Title: Mus musculus SH3 and multiple ankyrin repeat domains protein 2 (Shank2)

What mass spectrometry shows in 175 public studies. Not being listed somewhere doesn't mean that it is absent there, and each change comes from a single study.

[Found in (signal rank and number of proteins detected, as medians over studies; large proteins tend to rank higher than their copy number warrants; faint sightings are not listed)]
quadriceps muscle | #63 of 3100 (1 study)
prefrontal cortex | #520 of 5600 (4 studies, 360 to 3700)
medial prefrontal cortex | #370 of 2400 (1 study)
thalamus | #850 of 8800 (1 study)
frontal cortex | #820 of 5400 (2 studies, 640 to 1000)
cerebral cortex | #890 of 4800 (14 studies, middle half 620 to 1400)
cortex | #960 of 4200 (3 studies, 610 to 1900)
dentate gyrus | #960 of 3800 (2 studies, 740 to 1200)
hippocampus | #1100 of 4300 (39 studies, middle half 840 to 1300)
Purkinje cells | #850 of 2600 (1 study)
brain | #1300 of 5100 (43 studies, middle half 760 to 2100)
cerebellum | #1200 of 4500 (10 studies, middle half 1000 to 1400)
motor cortex | #1000 of 2100 (1 study)
olfactory bulb | #1400 of 3600 (3 studies, 880 to 1900)
hippocampal neurons | #2000 of 7300 (2 studies)
mixed forebrain culture | #1400 of 3300 (1 study)
striatum | #1800 of 5400 (8 studies, middle half 1000 to 2200)
cortical neurons | #1800 of 5200 (6 studies, 570 to 4100)
hippocampal graft (Homo sapiens with Mus musculus) | #2200 of 7600 (1 study)
primary neurons | #2500 of 9200 (1 study)
MIN6 cells | #2500 of 8300 (1 study)
hippocampal slice culture | #1200 of 1800 (1 study)
cortical neurons (Mus musculus with West Nile virus) | #2000 of 4800 (1 study)
nucleus accumbens | #2200 of 5400 (1 study)
cultured hippocampal neurons | #2200 of 4400 (1 study)
hippocampal CA pyramidal cell layer | #2100 of 3800 (1 study)
cortico-hippocampal neurons | #2200 of 3800 (1 study)
hypothalamus | #3400 of 6700 (4 studies, 1700 to 4300)
neural retina | #3400 of 6200 (2 studies, 3200 to 3600)
neocortex | #3100 of 5100 (1 study)
pancreatic epithelial cells | #3500 of 5400 (1 study)
midbrain | #3500 of 5100 (1 study)
NIH-3T3 cells | #4100 of 6800 (1 study)
retina | #3900 of 6100 (5 studies, 1900 to 4200)
stomach | #4300 of 7100 (1 study)
large intestine | #4500 of 7300 (1 study)
forebrain | #4900 of 7600 (1 study)
mammary xenograft tumor (Homo sapiens with Mus musculus) | #5700 of 8300 (1 study)
kidney glomerulus | #6000 of 8800 (1 study)

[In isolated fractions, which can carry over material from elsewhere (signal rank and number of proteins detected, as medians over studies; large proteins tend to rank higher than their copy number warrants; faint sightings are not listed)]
cerebral cortex, synaptoneurosomes | #270 of 5500 (2 studies, 130 to 410)
hippocampus, FACS-sorted mossy fiber synaptosomes | #190 of 2400 (1 study)
brain, synaptoneurosomes | #270 of 4300 (1 study)
prefrontal cortex, synaptic membranes | #240 of 3100 (1 study)
brain, membranes | #280 of 3900 (3 studies, 250 to 830)
hippocampus, synaptic membranes | #300 of 2900 (1 study)
cerebral cortex, synaptosomes | #540 of 6400 (2 studies, 200 to 880)
brain, synaptosomes | #300 of 1800 (1 study)
brain, synaptic vesicles | #460 of 3100 (1 study)
cerebral cortex, synaptic membranes | #300 of 1100 (1 study)
cerebral cortex, synaptic fraction | #390 of 1700 (1 study)
cerebellum, synaptic membranes | #570 of 3000 (1 study)
hippocampus, synaptosomes | #680 of 3900 (6 studies, 190 to 860)
synaptosomes | #740 of 3000 (1 study)
brain, mitochondria | #860 of 3100 (1 study)
striatum, synaptosomes | #1800 of 7800 (1 study)
cerebral cortex, cytosol | #2300 of 8200 (1 study)

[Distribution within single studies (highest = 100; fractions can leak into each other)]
brain 100, kidney 31, liver 18
brain 100, liver 33, kidney 32
liver 100, brain 98, stomach 46, kidney 29, down to lung 12
frontal cortex 100, cerebellum 87, hippocampus 85, olfactory bulb 58, down to tectum 28

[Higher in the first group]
brain of C57BL/6J mice; 4 weeks vs 1 week of age: 2.5× (n=9)
neocortex lysate of CD-1 mice; E15.5 vs E14: 1.8× (n=3)

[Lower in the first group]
YFP-high sorted Purkinje neurons of mice; Mfn2 knockout vs control, at 8 weeks: 5.1× (n=3)

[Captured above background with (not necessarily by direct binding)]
streptavidin pull-downs of biotinylated proteins from cortex of adult mice with astrocyte-specific AAV expression; astrocyte TurboID pull-down vs tdTomato control pull-down, both PBS-injected: 4.3× (n=3)
streptavidin pull-downs of biotinylated proteins from cortex of adult mice with astrocyte-specific AAV expression; astrocyte TurboID pull-down vs tdTomato control pull-down, both LPS-injected: 5.4× (n=3)
streptavidin pull-downs of biotinylated proteins from isolated cortical blood vessels of adult mice with astrocyte-specific AAV expression; astrocyte TurboID endfoot pull-down vs tdTomato control pull-down, both LPS-injected: 2.8× (n=3)
streptavidin pull-downs from brainstem of adult mice; TH-Cre;Rosa26-TurboID biotinylated-protein pull-down vs wild-type without TurboID: quantified only in TurboID mice (n=3)
biotin-labeled proteins enriched from mouse cerebellum after in vivo photo-proximity labeling with GRID2 nanobody Nb381-DBF and labeling reagent 1; light irradiation (100 mA) vs no light: 2.1× (n=2)
biotin-labeled proteins enriched from mouse cerebellum after in vivo photo-proximity labeling with GRID2 nanobody Nb381-DBF and labeling reagent 2; light irradiation (100 mA) vs no light: 3.8× (n=2)
biotin-labeled proteins enriched from mouse cerebellum after in vivo photo-proximity labeling with GRID2 nanobody Nb381-DBF and labeling reagent 2; light irradiation (50 mA) vs 0 mA: 2.7× (n=2)
biotin-labeled proteins enriched from mouse cerebellum after in vivo photo-proximity labeling with GRID2 nanobody Nb381-DBF and labeling reagent 3 (Hyd-PEG4-dBt); light irradiation (100 mA) vs no light: 3× (n=2)
biotin-labeled proteins enriched from mouse cerebellum after in vivo photo-proximity labeling with labeling reagent 2; Nb381-DBF (GRID2-targeted) vs MBF-COOH photosensitizer: 4.2× (n=2)
streptavidin pull-downs of biotinylated proteins from mouse cortical neurons; Homer1 turboID vs cytosolic turboID: 2.8× (n=2)
streptavidin pull-downs of biotinylated proteins from mouse cortical neurons; PSD95 turboID vs no turboID: 24× (n=2)
BioID streptavidin pull-downs from cultured mouse cortical neurons; PSD95 BioID pull-down vs luciferase BioID control: 2.9× (n=3)
biotinylated proteins captured from hippocampal CA1 pyramidal neurons of mice; PSD95 intrabody-TurboID vs control TurboID, AppNL-G-F mice, 6 months: 2.4× (n=4)
biotinylated proteins captured from hippocampal CA1 pyramidal neurons of mice; PSD95 intrabody-TurboID vs control TurboID: 2.7× (n=4)
biotinylated proteins captured from hippocampal CA1 pyramidal neurons of mice; Homer1 intrabody-TurboID vs control TurboID: 5.1× (n=4)
streptavidin pull-downs from somatosensory cortex of Tlx3-Cre mice (layer 5 IT neurons); PSD-targeted TurboID vs no TurboID: 180× (n=2)
streptavidin pull-downs from somatosensory cortex of Sim1-Cre mice (layer 5 PT neurons); PSD-targeted TurboID vs no TurboID: 62× (n=2)

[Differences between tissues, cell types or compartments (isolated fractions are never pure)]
Mus musculus synaptic membranes; cerebellum vs hippocampus, males: 1.9× lower (n=4)
Mus musculus; kidney vs brain: 3.2× lower (n=2)
Mus musculus; liver vs brain: 5.5× lower (n=2)
Mus musculus; liver vs brain: 3.1× lower (n=2)
mouse neural stem cells; nucleus vs whole cell input: 7.6× lower (n=4)

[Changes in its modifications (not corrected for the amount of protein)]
S1238 phosphorylation (Q80Z38): hippocampus of 4-week-old mice; TrkC D240A;D242A knock-in vs wild type: 1.8× higher (n=4)
S1334 phosphorylation (Q80Z38): cultured hippocampal neurons from mouse embryos (DIV21); high KCl (56 mM, 5 min) vs low KCl (5.6 mM, 5 min): 1.7× lower (n=4)
S1334 phosphorylation (Q80Z38): liver of mice; long-acting glucagon analogue vs vehicle, chow diet: 2.3× higher (n=4)
S1334+S1338 phosphorylation (Q80Z38): hippocampus of 4-week-old mice; TrkC D240A;D242A knock-in vs wild type: 1.5× higher (n=4)
S1338 phosphorylation (Q80Z38): cortex of 4-6 week-old mice; TrkC D240A;D242A knock-in vs wild type: 1.4× lower (n=4)
S1338 phosphorylation (Q80Z38): ULK1/ULK2 double knockout mouse embryonic fibroblasts; HBSS starvation (1 h) vs fed DMEM, in ULK1-re-expressing cells: 1.7× lower (n=5)
S1343 phosphorylation (Q80Z38): cultured hippocampal neurons from mouse embryos (DIV21); high KCl (56 mM, 5 min) vs low KCl (5.6 mM, 5 min): 2× lower (n=4)
S456 phosphorylation (Q80Z38): ULK1/ULK2 double knockout mouse embryonic fibroblasts; HBSS starvation (1 h) vs fed DMEM, in ULK1-re-expressing cells: 1.7× lower (n=5)
S456 phosphorylation (Q80Z38): cultured hippocampal neurons from mouse embryos (DIV21); high KCl (56 mM, 5 min) vs low KCl (5.6 mM, 5 min): 2.2× lower (n=4)
S456 phosphorylation (Q80Z38): hippocampus of adult male C57BL/6N mice; pilocarpine-induced status epilepticus vs mock treatment, both 24 h after, diazepam given to both: 1.5× higher (n=4)
S67 phosphorylation (Q80Z38): cultured hippocampal neurons from mouse embryos (DIV21); high KCl (56 mM, 5 min) vs low KCl (5.6 mM, 5 min): 2.9× lower (n=4)
S729 phosphorylation (Q80Z38): hippocampus of adult male C57BL/6N mice; pilocarpine-induced status epilepticus vs mock treatment, both 4 h after, diazepam given to both: 1.3× higher (n=4)
S94 phosphorylation (Q80Z38): cultured hippocampal neurons from mouse embryos (DIV21); high KCl (56 mM, 5 min) vs low KCl (5.6 mM, 5 min): 2.6× lower (n=4)
S94 phosphorylation (Q80Z38): hippocampus of adult male C57BL/6N mice; pilocarpine-induced status epilepticus vs mock treatment, both 4 h after, diazepam given to both: 1.5× higher (n=4)
T450 phosphorylation (Q80Z38): hippocampus of adult male C57BL/6N mice; pilocarpine-induced status epilepticus vs mock treatment, both 24 h after, diazepam given to both: 1.7× higher (n=4)
T763 phosphorylation (Q80Z38): cultured hippocampal neurons from mouse embryos (DIV21); high KCl (56 mM, 5 min) vs low KCl (5.6 mM, 5 min): 1.3× lower (n=4)
T770 phosphorylation (Q80Z38): cultured hippocampal neurons from mouse embryos (DIV21); high KCl (56 mM, 5 min) vs low KCl (5.6 mM, 5 min): 1.9× lower (n=4)
T903 phosphorylation (Q80Z38): hippocampus of adult male C57BL/6N mice; pilocarpine-induced status epilepticus vs mock treatment, both 4 h after, diazepam given to both: 1.4× higher (n=4)